== Scn2b – Sodium channel regulatory subunit beta-2, Mus musculus [Q56A07] ==

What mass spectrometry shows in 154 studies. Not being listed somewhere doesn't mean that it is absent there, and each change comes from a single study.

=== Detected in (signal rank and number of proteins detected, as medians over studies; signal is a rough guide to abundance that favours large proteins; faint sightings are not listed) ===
- striatum | #1200 of 6100 (6 studies, 870 to 2400)
- corpus callosum | #1300 of 5100 (2 studies, 790 to 1800)
- thalamus | #1800 of 8800 (1 study)
- brain | #1400 of 5000 (41 studies, middle half 1100 to 2000)
- hypothalamus | #1700 of 6000 (5 studies, 710 to 4300)
- hippocampus | #1400 of 4300 (39 studies, middle half 950 to 1900)
- cultured hippocampal neurons | #1500 of 4400 (1 study)
- cerebral cortex | #1800 of 6300 (11 studies, middle half 1200 to 2100)
- cerebellum | #1800 of 5700 (8 studies, middle half 1400 to 2300)
- prefrontal cortex | #1900 of 5600 (4 studies, 600 to 2600)
- cortex | #1600 of 4200 (3 studies, 1600 to 2800)
- nucleus accumbens | #1500 of 3400 (2 studies, 1000 to 2000)
- ventral tegmental area | #1400 of 3200 (1 study)
- motor cortex | #1200 of 2100 (1 study)
- medial prefrontal cortex | #1500 of 2400 (1 study)
- hippocampal CA pyramidal cell layer | #2000 of 3800 (1 study)
- cerebrospinal fluid | #1500 of 2200 (1 study)
- hippocampal graft (Homo sapiens with Mus musculus) | #2900 of 7600 (1 study)
- frontal cortex | #2300 of 4200 (3 studies, 540 to 2400)
- circle of Willis | #2300 of 4000 (1 study)
- forebrain | #3200 of 7600 (1 study)
- cortical neurons | #2900 of 5900 (2 studies, 2200 to 3600)
- brain endothelial cells | #3700 of 7200 (1 study)
- primary neurons | #4200 of 9200 (1 study)
- hippocampal neurons | #3800 of 7300 (2 studies, 3200 to 4400)
- neural retina | #3200 of 5300 (1 study)
- retina | #4400 of 7300 (1 study)

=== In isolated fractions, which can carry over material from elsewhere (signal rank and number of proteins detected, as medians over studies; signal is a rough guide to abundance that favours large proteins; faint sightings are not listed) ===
- brain, extracellular vesicles | #240 of 1700 (4 studies, 98 to 380)
- striatum, synaptic membranes | #340 of 3000 (1 study)
- hippocampus, synaptic membranes | #340 of 2900 (1 study)
- brain and spinal cord, myelin | #480 of 4400 (1 study)
- cerebellum, synaptic membranes | #400 of 3000 (1 study)
- striatum, synaptosomes | #750 of 7800 (1 study)
- hippocampus, P2 membrane fraction | #470 of 2900 (1 study)
- frontal cortex, synaptosomes | #560 of 2800 (1 study)
- brain, synaptosomes | #460 of 1800 (1 study)
- brain, synaptoneurosomes | #720 of 4300 (1 study)
- cerebral cortex, synaptosomes | #940 of 6400 (2 studies, 890 to 980)
- prefrontal cortex, synaptic membranes | #680 of 3100 (1 study)
- striatum synaptosomes, synaptosomes | #670 of 2500 (1 study)
- hippocampus, synaptosomes | #960 of 4900 (4 studies, 490 to 1500)
- synaptosomes | #790 of 3000 (1 study)
- inferior colliculus, synaptosome-enriched P2 fraction | #1000 of 4700 (1 study)
- brain, membranes | #1100 of 4000 (2 studies, 880 to 1300)
- cortical neuron neurites, neurites | #1300 of 4500 (1 study)
- cerebral cortex, synaptoneurosomes | #2000 of 8600 (1 study)
- cerebral cortex, cytosol | #2300 of 8200 (1 study)
- brain microvessels, microvascular fragments | #2700 of 9100 (1 study)

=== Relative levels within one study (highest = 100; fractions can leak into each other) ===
- brain 100, liver 15, kidney 13
- brain 100, liver 11, kidney 9
- dorsal spinal cord 100

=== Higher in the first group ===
- brain of C57BL/6J mice | 4 weeks vs 1 week of age | 8.8× (n=9)

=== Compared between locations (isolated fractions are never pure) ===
- Mus musculus | brain capillary fraction vs whole brain lysate | 3× lower (n=4)
- Mus musculus | dentate gyrus granule cells vs CA pyramidal cells | 2.5× lower (n=2)
- Mus musculus | dorsal spinal cord vs dorsal root ganglia | quantified only in Spinal cord (n=6)
- Mus musculus | kidney vs brain | 8× lower (n=2)
- Mus musculus | kidney vs brain | 11× lower (n=2)
- Mus musculus | liver vs brain | 6.7× lower (n=2)
- Mus musculus | liver vs brain | 9.1× lower (n=2)